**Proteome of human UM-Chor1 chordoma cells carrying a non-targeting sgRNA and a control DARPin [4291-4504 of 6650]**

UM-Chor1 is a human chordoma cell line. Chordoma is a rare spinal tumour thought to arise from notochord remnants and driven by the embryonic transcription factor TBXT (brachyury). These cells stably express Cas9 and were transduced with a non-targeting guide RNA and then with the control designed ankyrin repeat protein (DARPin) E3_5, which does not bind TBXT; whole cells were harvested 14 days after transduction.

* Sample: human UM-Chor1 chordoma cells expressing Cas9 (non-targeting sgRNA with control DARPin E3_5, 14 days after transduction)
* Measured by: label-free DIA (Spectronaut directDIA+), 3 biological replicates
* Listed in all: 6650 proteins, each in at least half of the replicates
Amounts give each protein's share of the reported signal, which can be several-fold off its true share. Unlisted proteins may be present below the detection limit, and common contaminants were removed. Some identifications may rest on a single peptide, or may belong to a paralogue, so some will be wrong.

4291. DNM3 – Dynamin-3 [13 ppm]
4292. POLR2L – DNA-directed RNA polymerases I, II, and III subunit RPABC5 [13 ppm]
4293. DYNLT1 – Dynein light chain Tctex-type 1 [13 ppm]
4294. MSRB3 – Methionine-R-sulfoxide reductase B3 [13 ppm]
4295. CRBN – Protein cereblon [13 ppm]
4296. TBC1D10A – TBC1 domain family member 10A [13 ppm]
4297. PUM1 – Pumilio homolog 1 [13 ppm]
4298. MMAB – Corrinoid adenosyltransferase MMAB [13 ppm]
4299. ATG2A – Autophagy-related protein 2 homolog A [13 ppm]
4300. LETMD1 – LETM1 domain-containing protein 1 [13 ppm]
4301. CBX5 – Chromobox protein homolog 5 [13 ppm]
4302. RIOK1 – Serine/threonine-protein kinase RIO1 [13 ppm]
4303. RGL2 – Ral guanine nucleotide dissociation stimulator-like 2 [13 ppm, detected in 2 of 3]
4304. RBM7 – RNA-binding protein 7 [13 ppm]
4305. CHAMP1 – Chromosome alignment-maintaining phosphoprotein 1 [13 ppm]
4306. PRPF39 – Pre-mRNA-processing factor 39 [13 ppm]
4307. GMIP – GEM-interacting protein [13 ppm]
4308. RAB39B – Ras-related protein Rab-39B [13 ppm]
4309. LRCH1 – Leucine-rich repeat and calponin homology domain-containing protein 1 [13 ppm]
4310. KDELR2 – ER lumen protein-retaining receptor 2 [13 ppm]
4311. PPP2R5A – Serine/threonine-protein phosphatase 2A 56 kDa regulatory subunit alpha isoform [13 ppm]
4312. SLC30A5 – Proton-coupled zinc antiporter SLC30A5 [13 ppm]
4313. FAM8A1 – Protein FAM8A1 [12 ppm]
4314. WDR82 – WD repeat-containing protein 82 [12 ppm]
4315. FKBP7 – Peptidyl-prolyl cis-trans isomerase FKBP7 [12 ppm]
4316. BANF1 – Barrier-to-autointegration factor [12 ppm]
4317. ATP5MJ – ATP synthase F(0) complex subunit j, mitochondrial [12 ppm]
4318. NVL – Nuclear valosin-containing protein-like [12 ppm]
4319. CA12 – Carbonic anhydrase 12 [12 ppm]
4320. H6PD – GDH/6PGL endoplasmic bifunctional protein [12 ppm]
4321. BPHL – Serine hydrolase BPHL [12 ppm]
4322. PANK3 – Pantothenate kinase 3 [12 ppm]
4323. FOSL2 – Fos-related antigen 2 [12 ppm]
4324. LARS2 – Leucine--tRNA ligase, mitochondrial [12 ppm]
4325. ISCA1 – Iron-sulfur cluster assembly 1 homolog, mitochondrial [12 ppm]
4326. PTPN14 – Tyrosine-protein phosphatase non-receptor type 14 [12 ppm]
4327. RICTOR – Rapamycin-insensitive companion of mTOR [12 ppm]
4328. MYO19 – Unconventional myosin-XIX [12 ppm]
4329. PPP1R37 – Protein phosphatase 1 regulatory subunit 37 [12 ppm]
4330. PDHX – Pyruvate dehydrogenase protein X component, mitochondrial [12 ppm]
4331. ALG3 – Dol-P-Man:Man(5)GlcNAc(2)-PP-Dol alpha-1,3-mannosyltransferase [12 ppm]
4332. KCTD5 – BTB/POZ domain-containing protein KCTD5 [12 ppm]
4333. TBC1D2B – TBC1 domain family member 2B [12 ppm]
4334. TYW5 – tRNA wybutosine-synthesizing protein 5 [12 ppm]
4335. ANKRD17 – Ankyrin repeat domain-containing protein 17 [12 ppm]
4336. NDUFA6 – NADH dehydrogenase [ubiquinone] 1 alpha subcomplex subunit 6 [12 ppm]
4337. TMED8 – Protein TMED8 [12 ppm]
4338. GLS2 – Glutaminase liver isoform, mitochondrial [12 ppm]
4339. KIAA1191 – Putative monooxygenase p33MONOX [12 ppm]
4340. ARHGAP10 – Rho GTPase-activating protein 10 [12 ppm]
4341. PEDS1 – Plasmanylethanolamine desaturase 1 [12 ppm]
4342. MNAT1 – CDK-activating kinase assembly factor MAT1 [12 ppm]
4343. REEP1 – Receptor expression-enhancing protein 1 [12 ppm]
4344. DMAP1 – DNA methyltransferase 1-associated protein 1 [12 ppm]
4345. RPE – Ribulose-phosphate 3-epimerase [12 ppm]
4346. EOGT – EGF domain-specific O-linked N-acetylglucosamine transferase [12 ppm]
4347. MORF4L1 – Mortality factor 4-like protein 1 [12 ppm]
4348. RNF121 – E3 ubiquitin ligase RNF121 [12 ppm]
4349. ATAD3B – ATPase family AAA domain-containing protein 3B [12 ppm]
4350. INTS7 – Integrator complex subunit 7 [12 ppm]
4351. ERMP1 – Endoplasmic reticulum metallopeptidase 1 [12 ppm]
4352. ISG20 – Interferon-stimulated gene 20 kDa protein [12 ppm]
4353. COG4 – Conserved oligomeric Golgi complex subunit 4 [12 ppm]
4354. SMN1 – Survival motor neuron protein [12 ppm]
4355. TERF2 – Telomeric repeat-binding factor 2 [12 ppm]
4356. LRRC14 – Leucine-rich repeat-containing protein 14 [12 ppm]
4357. OXR1 – Oxidation resistance protein 1 [12 ppm]
4358. PRRC2B – Protein PRRC2B [12 ppm]
4359. TBPL1 – TATA box-binding protein-like 1 [12 ppm]
4360. USP4 – Ubiquitin carboxyl-terminal hydrolase 4 [12 ppm]
4361. FADS3 – Fatty acid desaturase 3 [12 ppm]
4362. ZFTRAF1 – Zinc finger TRAF-type-containing protein 1 [12 ppm]
4363. CSGALNACT2 – Chondroitin sulfate N-acetylgalactosaminyltransferase 2 [12 ppm]
4364. CTDP1 – RNA polymerase II subunit A C-terminal domain phosphatase [12 ppm]
4365. USP36 – Ubiquitin carboxyl-terminal hydrolase 36 [12 ppm]
4366. TSC22D4 – TSC22 domain family protein 4 [12 ppm]
4367. DISP2 – Protein dispatched homolog 2 [12 ppm]
4368. ARRDC1 – Arrestin domain-containing protein 1 [12 ppm]
4369. ZNF26 – Zinc finger protein 26 [12 ppm]
4370. STRBP – Spermatid perinuclear RNA-binding protein [12 ppm]
4371. UTP15 – U3 small nucleolar RNA-associated protein 15 homolog [12 ppm]
4372. MORC2 – ATPase MORC2 [12 ppm]
4373. UBE2Q1 – Ubiquitin-conjugating enzyme E2 Q1 [12 ppm]
4374. MFSD8 – Major facilitator superfamily domain-containing protein 8 [12 ppm]
4375. CHKA – Choline kinase alpha [12 ppm]
4376. MICOS10 – MICOS complex subunit MIC10 [12 ppm]
4377. FBXL20 – F-box/LRR-repeat protein 20 [12 ppm]
4378. ATOX1 – Copper transport protein ATOX1 [12 ppm]
4379. MAP4K5 – Mitogen-activated protein kinase kinase kinase kinase 5 [12 ppm]
4380. NDUFB3 – NADH dehydrogenase [ubiquinone] 1 beta subcomplex subunit 3 [12 ppm]
4381. DCAF11 – DDB1- and CUL4-associated factor 11 [12 ppm]
4382. CRELD2 – Protein disulfide isomerase CRELD2 [12 ppm]
4383. MPHOSPH10 – U3 small nucleolar ribonucleoprotein protein MPP10 [12 ppm]
4384. PANX1 – Pannexin-1 [12 ppm]
4385. SLC30A9 – Proton-coupled zinc antiporter SLC30A9, mitochondrial [12 ppm]
4386. SRBD1 – S1 RNA-binding domain-containing protein 1 [12 ppm]
4387. PLCD4 – 1-phosphatidylinositol 4,5-bisphosphate phosphodiesterase delta-4 [12 ppm]
4388. NOL11 – Nucleolar protein 11 [12 ppm]
4389. NAT1 – Arylamine N-acetyltransferase 1 [12 ppm]
4390. TOP2B – DNA topoisomerase 2-beta [12 ppm]
4391. METTL9 – Protein-L-histidine N-pros-methyltransferase [12 ppm]
4392. DOLPP1 – Dolichyldiphosphatase 1 [12 ppm]
4393. TBC1D20 – TBC1 domain family member 20 [12 ppm]
4394. GPC1 – Glypican-1 [12 ppm]
4395. CCDC127 – Coiled-coil domain-containing protein 127 [12 ppm]
4396. RTF2 – Replication termination factor 2 [12 ppm]
4397. CYSTM1 – Cysteine-rich and transmembrane domain-containing protein 1 [12 ppm]
4398. DLG5 – Disks large homolog 5 [12 ppm]
4399. OSBPL5 – Oxysterol-binding protein-related protein 5 [12 ppm]
4400. TAPT1 – Transmembrane anterior posterior transformation protein 1 homolog [12 ppm]
4401. PXMP2 – Peroxisomal membrane protein 2 [12 ppm]
4402. CDKN1A – Cyclin-dependent kinase inhibitor 1 [12 ppm]
4403. MAEA – E3 ubiquitin-protein transferase MAEA [12 ppm]
4404. STAG2 – Cohesin subunit SA-2 [12 ppm]
4405. IRF2BP1 – Interferon regulatory factor 2-binding protein 1 [12 ppm]
4406. RIPK2 – Receptor-interacting serine/threonine-protein kinase 2 [12 ppm]
4407. ZC3HC1 – Zinc finger C3HC-type protein 1 [12 ppm]
4408. FLCN – Folliculin [12 ppm]
4409. PUM2 – Pumilio homolog 2 [12 ppm]
4410. GTPBP3 – 5-taurinomethyluridine-[tRNA] synthase subunit GTPB3, mitochondrial [12 ppm]
4411. CNOT7 – CCR4-NOT transcription complex subunit 7 [12 ppm]
4412. CRIP2 – Cysteine-rich protein 2 [12 ppm]
4413. INTS4 – Integrator complex subunit 4 [12 ppm]
4414. DOK1 – Docking protein 1 [12 ppm]
4415. RNASEH2B – Ribonuclease H2 subunit B [12 ppm]
4416. FUCA1 – Tissue alpha-L-fucosidase [12 ppm]
4417. MTRR – Methionine synthase reductase [12 ppm]
4418. TMEM41A – Transmembrane protein 41A [12 ppm]
4419. NAA16 – N-alpha-acetyltransferase 16, NatA auxiliary subunit [12 ppm]
4420. C19orf53 – Leydig cell tumor 10 kDa protein homolog [12 ppm]
4421. ABCC10 – ATP-binding cassette sub-family C member 10 [12 ppm]
4422. INTS13 – Integrator complex subunit 13 [12 ppm]
4423. MLLT1 – Protein ENL [11 ppm]
4424. PLXNA1 – Plexin-A1 [11 ppm]
4425. YLPM1 – YLP motif-containing protein 1 [11 ppm]
4426. C2orf76 – UPF0538 protein C2orf76 [11 ppm]
4427. FAM83H – Protein FAM83H [11 ppm]
4428. SMG5 – Nonsense-mediated mRNA decay factor SMG5 [11 ppm]
4429. LYSMD2 – LysM and putative peptidoglycan-binding domain-containing protein 2 [11 ppm]
4430. CAMLG – Guided entry of tail-anchored proteins factor CAMLG [11 ppm]
4431. USP19 – Ubiquitin carboxyl-terminal hydrolase 19 [11 ppm]
4432. TUSC2 – Tumor suppressor candidate 2 [11 ppm]
4433. EPS8 – Epidermal growth factor receptor kinase substrate 8 [11 ppm]
4434. TOM1 – Target of Myb1 membrane trafficking protein [11 ppm]
4435. DCAF1 – DDB1- and CUL4-associated factor 1 [11 ppm]
4436. KDM2A – Lysine-specific demethylase 2A [11 ppm]
4437. KCTD21 – BTB/POZ domain-containing protein KCTD21 [11 ppm]
4438. MTFP1 – Mitochondrial fission process protein 1 [11 ppm]
4439. GFOD1 – Glucose-fructose oxidoreductase domain-containing protein 1 [11 ppm]
4440. FOCAD – Focadhesin [11 ppm]
4441. DYNLRB1 – Dynein light chain roadblock-type 1 [11 ppm]
4442. LZTR1 – Leucine-zipper-like transcriptional regulator 1 [11 ppm]
4443. NT5DC2 – 5'-nucleotidase domain-containing protein 2 [11 ppm]
4444. POMT1 – Protein O-mannosyl-transferase 1 [11 ppm]
4445. RAD21 – Double-strand-break repair protein rad21 homolog [11 ppm]
4446. POLR2A – DNA-directed RNA polymerase II subunit RPB1 [11 ppm]
4447. MKLN1 – Muskelin [11 ppm]
4448. NBN – Nibrin [11 ppm]
4449. WRNIP1 – ATPase WRNIP1 [11 ppm]
4450. NDUFS4 – NADH dehydrogenase [ubiquinone] iron-sulfur protein 4, mitochondrial [11 ppm]
4451. SESN2 – Sestrin-2 [11 ppm]
4452. ABCC4 – ATP-binding cassette sub-family C member 4 [11 ppm]
4453. TBL1XR1 – F-box-like/WD repeat-containing protein TBL1XR1 [11 ppm]
4454. TMBIM6 – Bax inhibitor 1 [11 ppm]
4455. GOLGA5 – Golgin subfamily A member 5 [11 ppm]
4456. PHC2 – Polyhomeotic-like protein 2 [11 ppm]
4457. UNC93B1 – Protein unc-93 homolog B1 [11 ppm]
4458. SCAF1 – Splicing factor, arginine/serine-rich 19 [11 ppm]
4459. RPRD2 – Regulation of nuclear pre-mRNA domain-containing protein 2 [11 ppm]
4460. TSEN34 – tRNA-splicing endonuclease subunit Sen34 [11 ppm]
4461. CYTH1 – Cytohesin-1 [11 ppm]
4462. HMGN4 – High mobility group nucleosome-binding domain-containing protein 4 [11 ppm]
4463. NACC1 – Nucleus accumbens-associated protein 1 [11 ppm]
4464. PLD2 – Phospholipase D2 [11 ppm]
4465. PLCH1 – 1-phosphatidylinositol 4,5-bisphosphate phosphodiesterase eta-1 [11 ppm]
4466. MRPL10 – Large ribosomal subunit protein uL10m [11 ppm]
4467. MAN1B1 – Endoplasmic reticulum mannosyl-oligosaccharide 1,2-alpha-mannosidase [11 ppm]
4468. STX6 – Syntaxin-6 [11 ppm]
4469. RBCK1 – RanBP-type and C3HC4-type zinc finger-containing protein 1 [11 ppm]
4470. CYBRD1 – Plasma membrane ascorbate-dependent reductase CYBRD1 [11 ppm]
4471. BTBD2 – BTB/POZ domain-containing protein 2 [11 ppm]
4472. PAPOLA – Poly(A) polymerase alpha [11 ppm]
4473. CAV2 – Caveolin-2 [11 ppm]
4474. FPGT – Fucose-1-phosphate guanylyltransferase [11 ppm]
4475. CD68 – Macrosialin [11 ppm]
4476. ZFYVE21 – Zinc finger FYVE domain-containing protein 21 [11 ppm]
4477. MICALL2 – MICAL-like protein 2 [11 ppm]
4478. GGACT – Gamma-glutamylaminecyclotransferase [11 ppm]
4479. RAP1A – Ras-related protein Rap-1A [11 ppm]
4480. TELO2 – Telomere length regulation protein TEL2 homolog [11 ppm]
4481. MED23 – Mediator of RNA polymerase II transcription subunit 23 [11 ppm]
4482. SIRPA – Tyrosine-protein phosphatase non-receptor type substrate 1 [11 ppm]
4483. SLC15A3 – Solute carrier family 15 member 3 [11 ppm]
4484. ECD – Protein ecdysoneless homolog [11 ppm]
4485. CYB5B – Cytochrome b5 type B [11 ppm]
4486. SNX30 – Sorting nexin-30 [11 ppm]
4487. POM121C – Nuclear envelope pore membrane protein POM 121C [11 ppm]
4488. RAB2B – Ras-related protein Rab-2B [11 ppm]
4489. CWC22 – Pre-mRNA-splicing factor CWC22 homolog [11 ppm]
4490. CHERP – Calcium homeostasis endoplasmic reticulum protein [11 ppm]
4491. TDRKH – Tudor and KH domain-containing protein [11 ppm]
4492. YJU2 – Splicing factor YJU2 [11 ppm]
4493. PXMP4 – Peroxisomal membrane protein 4 [11 ppm]
4494. MLH1 – DNA mismatch repair protein Mlh1 [11 ppm]
4495. ABHD17B – Alpha/beta hydrolase domain-containing protein 17B [11 ppm]
4496. ZFP36L1 – mRNA decay activator protein ZFP36L1 [11 ppm]
4497. EXT1 – Exostosin-1 [11 ppm]
4498. TTC39B – Tetratricopeptide repeat protein 39B [11 ppm]
4499. TRMU – Mitochondrial tRNA-specific 2-thiouridylase 1 [11 ppm]
4500. GTF2H1 – General transcription factor IIH subunit 1 [11 ppm]
4501. ENSEMBL:ENSBTAP00000018574 – taurus) 55 kDa protein [11 ppm]
4502. ACVR1 – Activin receptor type-1 [11 ppm]
4503. NDUFB5 – NADH dehydrogenase [ubiquinone] 1 beta subcomplex subunit 5, mitochondrial [11 ppm]
4504. SLC35B4 – Nucleotide sugar transporter SLC35B4 [11 ppm]